Title: Rbm39 (RNA-binding protein 39), Mus musculus [Q8VH51] (entries 1 to 227 of 454)

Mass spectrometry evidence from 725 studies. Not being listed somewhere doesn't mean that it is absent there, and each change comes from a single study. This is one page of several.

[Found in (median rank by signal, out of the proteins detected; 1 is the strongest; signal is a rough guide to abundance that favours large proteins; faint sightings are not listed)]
CGR8 cells; rank 240 of 6000 (1 study)
pluripotent stem cells; rank 310 of 7000 (1 study)
BMA3.1A7 cells; rank 320 of 5500 (1 study)
neocortex; rank 310 of 5100 (1 study)
J774A.1 cells; rank 380 of 5900 (1 study)
femur; rank 390 of 6200 (1 study)
activated B cells; rank 490 of 7800 (2 studies, 430 to 550)
forearm bone; rank 450 of 6400 (1 study)
γδT17 cells; rank 440 of 6100 (1 study)
somites; rank 500 of 7500 (1 study)
pelvis; rank 460 of 6100 (1 study)
anterior presomitic mesoderm; rank 520 of 7500 (1 study)
naive CD8+ T cells; rank 410 of 4700 (2 studies, 340 to 480)
blood progenitor cells; rank 550 of 8300 (1 study)
lung adenocarcinoma cells; rank 450 of 5500 (1 study)
MEF cells; rank 440 of 5100 (1 study)
head; rank 470 of 5800 (1 study)
cancer-associated fibroblasts; rank 480 of 5500 (1 study)
cortical GFP-negative cells; rank 400 of 3900 (2 studies, 390 to 420)
spermatocytes; rank 550 of 7000 (1 study)
preMegE bone marrow progenitors; rank 440 of 4200 (1 study)
posterior presomitic mesoderm; rank 590 of 7400 (1 study)
inhibitory forebrain neurons; rank 420 of 3800 (1 study)
mIMCD-3 cells; rank 510 of 5100 (2 studies, 310 to 700)
Th2 cells; rank 600 of 7200 (2 studies, 130 to 1100)
activated CD4+ T cells; rank 490 of 4600 (2 studies, 420 to 550)
bone marrow pro/pre-B cells; rank 460 of 4200 (1 study)
CD8+ T cells; rank 590 of 6500 (15 studies, middle half 450 to 780)
spleen B cells; rank 560 of 5900 (2 studies)
thymus; rank 650 of 7800 (3 studies, 550 to 800)
T cells; rank 520 of 5100 (4 studies, 490 to 620)
kidney medullary cells; rank 490 of 4200 (1 study)
B cells; rank 580 of 6000 (3 studies, 350 to 790)
MutuDC cells; rank 610 of 6400 (1 study)
embryonic stem cells; rank 530 of 4900 (26 studies, middle half 420 to 780)
preCFU-E bone marrow progenitors; rank 520 of 4400 (1 study)
CD4+ T cells; rank 630 of 6100 (9 studies, middle half 560 to 690)
intestinal epithelial cells; rank 690 of 7300 (1 study)
dendritic cells; rank 190 of 560 (1 study)
Ba/F3 cells; rank 580 of 4900 (3 studies, 540 to 620)
AML cells; rank 630 of 5600 (1 study)
B16-F10 cells; rank 730 of 7400 (1 study)
cytotoxic T cells; rank 690 of 6600 (5 studies, 630 to 790)
small intestine epithelium; rank 560 of 4200 (2 studies, 540 to 570)
intestinal crypts; rank 530 of 3800 (2 studies, 500 to 550)
mast cells; rank 700 of 6600 (1 study)
hematopoietic progenitor cells; rank 720 of 6600 (1 study)
spermatogonia; rank 680 of 5900 (2 studies, 660 to 700)
calvaria; rank 600 of 4600 (1 study)
fibroblasts; rank 710 of 6400 (2 studies, 370 to 1100)
RAW264.7 cells; rank 550 of 3800 (6 studies, 300 to 810)
gastruloids; rank 640 of 5000 (1 study)
cardiac outflow tract; rank 720 of 6200 (1 study)
neural retina; rank 720 of 6200 (2 studies, 470 to 970)
embryo head; rank 780 of 7400 (1 study)
neural progenitor cells; rank 450 of 2400 (3 studies, 390 to 860)
lung fibroblasts; rank 780 of 7100 (1 study)
marginal zone B cells; rank 650 of 4900 (1 study)
splenic marginal zone B cells; rank 660 of 4900 (1 study)
muscle stem cells; rank 720 of 5900 (2 studies, 270 to 1200)
activated splenocytes; rank 670 of 5000 (1 study)
neural stem cells; rank 570 of 3600 (4 studies, 360 to 840)
round spermatids; rank 750 of 6100 (2 studies, 660 to 840)
lymph node T cells; rank 800 of 7000 (1 study)
embryonic cerebral cortex; rank 760 of 6200 (2 studies, 440 to 1100)
bEnd.3 cells; rank 710 of 5300 (2 studies, 530 to 890)
tail tendon; rank 470 of 2300 (1 study)
spleen T cells; rank 560 of 3300 (1 study)
jejunum; rank 800 of 6700 (2 studies, 650 to 960)
Hoxb8-FL cells; rank 500 of 2600 (1 study)
Hoxb8 progenitor cells; rank 690 of 4800 (1 study)
leukemia stem cells; rank 780 of 6100 (2 studies, 710 to 860)
CLU177 cells; rank 650 of 4100 (1 study)
naive CD4+ T cells; rank 600 of 3500 (4 studies, 340 to 750)
ovary; rank 850 of 6900 (2 studies, 720 to 980)
pancreatic epithelial cells; rank 750 of 5400 (1 study)
LLC cells; rank 760 of 5500 (1 study)
forebrain excitatory neurons; rank 700 of 4700 (1 study)
abscess interface (Mus musculus with Staphylococcus aureus); rank 490 of 2200 (1 study)
kidney abscess (Mus musculus with Staphylococcus aureus); rank 480 of 2100 (1 study)
natural killer cells; rank 700 of 4600 (2 studies)
LSK hematopoietic stem and progenitor cells; rank 410 of 1500 (1 study)
immortalized bone marrow-derived macrophages; rank 700 of 4400 (5 studies, 430 to 1000)
microglia; rank 820 of 6000 (9 studies, middle half 640 to 850)
BV-2 cells; rank 820 of 6000 (5 studies, 640 to 2400)
spinal cord macrophages; rank 970 of 8400 (1 study)
iKras PDAC cells; rank 760 of 5100 (1 study)
rod photoreceptors; rank 350 of 1100 (1 study)
C2C12 cells; rank 840 of 6100 (2 studies, 770 to 910)
Pfa1 embryonic fibroblasts; rank 480 of 1900 (1 study)
cone photoreceptors; rank 370 of 1100 (1 study)
glomerular endothelial cells; rank 720 of 4000 (1 study)
hematopoietic stem cells; rank 440 of 1500 (3 studies, 380 to 660)
liver endothelial cells; rank 730 of 4100 (1 study)
retina; rank 630 of 3000 (16 studies, middle half 500 to 760)
type II pneumocytes; rank 460 of 1600 (1 study)
lung tumor; rank 820 of 5000 (2 studies, 500 to 1100)
spleen; rank 920 of 6300 (12 studies, middle half 580 to 990)
Neuro-2a cells; rank 840 of 5200 (4 studies, 720 to 1100)
splenic red pulp macrophages; rank 930 of 6400 (1 study)
mini-oocytes; rank 910 of 6000 (1 study)
kidney glomerulus; rank 1100 of 8800 (1 study)
IMG microglial cells; rank 1000 of 7700 (2 studies, 1000 to 1100)
embryonic fibroblasts; rank 830 of 4800 (26 studies, middle half 670 to 1100)
hepatocellular carcinoma tumor; rank 400 of 1100 (1 study)
pre-B cells; rank 660 of 3000 (2 studies, 550 to 760)
colon epithelium (Mus musculus with Citrobacter rodentium); rank 960 of 6300 (1 study)
LM3 cells; rank 920 of 5800 (1 study)
cortical neurons; rank 880 of 5200 (8 studies, middle half 780 to 1100)
cerebral microvessels; rank 590 of 2300 (1 study)
B16 cells; rank 920 of 5600 (1 study)
Pfa1 cells; rank 790 of 4100 (1 study)
skin fibroblasts; rank 910 of 5400 (1 study)
activated T cells; rank 590 of 2300 (1 study)
bone marrow monocytes; rank 800 of 4100 (1 study)
Renca cells; rank 380 of 920 (1 study)
cortical thymic epithelial cells; rank 680 of 2900 (1 study)
AML12 cells; rank 820 of 4100 (3 studies, 760 to 1100)
Th17 cells; rank 860 of 4600 (2 studies, 500 to 1200)
bone marrow stromal cells; rank 360 of 800 (1 study)
Hepa 1-6 cells; rank 1000 of 6100 (2 studies)
cortical cultures (Mus musculus with Human alphaherpesvirus 1); rank 830 of 4100 (1 study)
macrophages; rank 960 of 5500 (2 studies, 900 to 1000)
intestinal organoids; rank 880 of 4600 (3 studies, 770 to 990)
CT26 cells; rank 600 of 2100 (1 study)
dentate gyrus granule cell layer; rank 810 of 3700 (1 study)
distal colon; rank 1000 of 6000 (1 study)
blastocyst; rank 890 of 4300 (4 studies, 790 to 1300)
mammary tumor cells; rank 720 of 2800 (2 studies, 630 to 810)
aorta; rank 930 of 4600 (2 studies, 780 to 1100)
proximal colon; rank 1100 of 5900 (1 study)
bone marrow neutrophils; rank 850 of 3700 (4 studies, 570 to 1000)
T-cell blasts; rank 890 of 4100 (1 study)
MH22a cells; rank 1100 of 6300 (1 study)
primary myoblasts; rank 990 of 5000 (2 studies, 880 to 1100)
mesangial cells; rank 820 of 3500 (1 study)
splenic CD4+ T cells; rank 570 of 1700 (1 study)
cortical cultures; rank 720 of 2700 (2 studies, 500 to 940)
bone marrow; rank 940 of 4400 (4 studies, 720 to 1400)
spinal cord stem cell cultures; rank 990 of 4900 (1 study)
hepatoma cells; rank 1300 of 8600 (1 study)
astrocytes; rank 1200 of 6800 (2 studies, 700 to 1600)
stomach; rank 1300 of 7700 (3 studies, 1200 to 1600)
gonadal white adipocytes; rank 1300 of 7600 (1 study)
spinal cord neural stem cells; rank 1100 of 5400 (1 study)
neuroblastoma tumor; rank 1300 of 8200 (2 studies, 660 to 1900)
muscle satellite cells; rank 750 of 2700 (1 study)
intestine; rank 1300 of 7600 (3 studies, 1000 to 2100)
kidney cortex; rank 620 of 1800 (1 study)
peritoneal macrophages; rank 1200 of 6800 (1 study)
pancreatic cancer cells; rank 1200 of 7100 (1 study)
Paneth cells; rank 1000 of 4600 (1 study)
nucleus pulposus; rank 960 of 4300 (1 study)
colon epithelial cells; rank 1000 of 4700 (5 studies, 730 to 1800)
blood basophils; rank 900 of 3700 (1 study)
blood myeloid cells; rank 1200 of 6000 (1 study)
KP-1 cells; rank 900 of 3600 (1 study)
peritoneal exudate cells; rank 1000 of 4700 (1 study)
pancreatic islets; rank 1200 of 5900 (5 studies, 1000 to 1900)
Paneth cells (Mus musculus with Salmonella enterica); rank 1000 of 4600 (1 study)
immortalized macrophages; rank 890 of 3400 (2 studies, 660 to 1100)
Hoxb8-derived neutrophils; rank 950 of 3900 (1 study)
NIH-3T3 cells; rank 1000 of 4600 (8 studies, middle half 710 to 1100)
NSC-34 cells; rank 1300 of 6300 (1 study)
small cell lung cancer cells; rank 1200 of 5700 (1 study)
NCU10K cells; rank 960 of 3600 (1 study)
fetal liver HSPCs; rank 980 of 3800 (1 study)
cortical neurons (Mus musculus with West Nile virus); rank 1100 of 4800 (1 study)
lung neutrophils; rank 1000 of 4000 (2 studies, 1000 to 1100)
cerebellum; rank 1100 of 4500 (10 studies, middle half 890 to 1500)
testis; rank 1300 of 5900 (7 studies, 880 to 1500)
N9 microglia; rank 1300 of 6300 (1 study)
peritoneal mast cells; rank 1200 of 4700 (1 study)
thoracic aorta; rank 1500 of 7900 (1 study)
pancreatic cancer organoids; rank 1200 of 5100 (1 study)
paw skin; rank 1400 of 6900 (2 studies, 1300 to 1500)
Y1 cells; rank 1000 of 3400 (1 study)
MIN6 cells; rank 1300 of 5600 (2 studies, 820 to 1800)
bone marrow-derived macrophages; rank 1200 of 5100 (11 studies, middle half 940 to 1600)
forebrain; rank 1500 of 7600 (1 study)
hippocampal neurons; rank 1500 of 7300 (2 studies, 1500 to 1600)
ML-1 cells; rank 1500 of 7000 (1 study)
retinal progenitor cells; rank 1200 of 4700 (1 study)
dorsal root ganglion macrophages; rank 760 of 1900 (1 study)
colon crypt stem cells; rank 710 of 1600 (1 study)
alveolar macrophages; rank 1100 of 4000 (1 study)
3T3-L1 adipocytes; rank 970 of 3000 (1 study)
colon absorptive progenitor cells; rank 720 of 1600 (1 study)
preosteoclasts; rank 1300 of 5600 (1 study)
hepatocytes; rank 1300 of 5300 (4 studies, 900 to 1600)
sublingual gland; rank 1100 of 3900 (1 study)
osteoclasts; rank 1100 of 3400 (1 study)
lung tumor-derived cells; rank 770 of 1800 (1 study)
lung; rank 1500 of 6300 (15 studies, middle half 1200 to 1700)
tenocytes; rank 1400 of 6200 (1 study)
colon (Mus musculus with Citrobacter rodentium); rank 1300 of 4700 (1 study)
liver-recruited macrophages; rank 1300 of 4600 (1 study)
pericytes; rank 1300 of 5000 (1 study)
brain endothelial cells; rank 1200 of 4300 (5 studies, 1000 to 1900)
primary neurons; rank 1800 of 9200 (1 study)
EpH4 cells; rank 810 of 1800 (1 study)
small intestine; rank 1400 of 5200 (3 studies, 440 to 1400)
large intestine; rank 1700 of 7300 (1 study)
forepaw; rank 1200 of 3500 (1 study)
colon enterocytes; rank 760 of 1500 (1 study)
pancreas; rank 1700 of 7400 (2 studies, 1600 to 1800)
colon secretory progenitor cells; rank 670 of 1100 (1 study)
KPK cells; rank 1200 of 3700 (1 study)
colon; rank 1200 of 3700 (10 studies, middle half 1100 to 1400)
bone marrow-derived dendritic cells; rank 1100 of 2900 (2 studies, 990 to 1200)
granulosa cells; rank 1200 of 3200 (1 study)
alveolar type 2 cells; rank 1300 of 3700 (1 study)
frontal cortex; rank 1500 of 5400 (2 studies, 1400 to 1700)
RAW264.7 cells (Mus musculus with Streptococcus suis); rank 1100 of 2800 (1 study)
submandibular gland; rank 1300 of 3900 (1 study)
olfactory bulb; rank 1500 of 4800 (2 studies, 1200 to 1700)
MPC3 cells; rank 1100 of 2500 (1 study)
C2C12 myotubes; rank 1300 of 3800 (3 studies, 1200 to 1700)
spinal cord; rank 1300 of 3500 (3 studies, 730 to 2600)
lymph node fibroblastic reticular cells; rank 1200 of 2800 (1 study)
trachea; rank 780 of 1300 (1 study)
Hoxb8-derived macrophages; rank 1600 of 5100 (2 studies, 1200 to 1900)
glomerulus; rank 1400 of 4200 (5 studies, 790 to 2400)
cortico-hippocampal neurons; rank 1400 of 4000 (1 study)
cultured microglia; rank 1900 of 7000 (1 study)
calvarial osteoblasts; rank 1500 of 4800 (1 study)
dorsal root ganglion; rank 2000 of 7900 (3 studies, 1900 to 3600)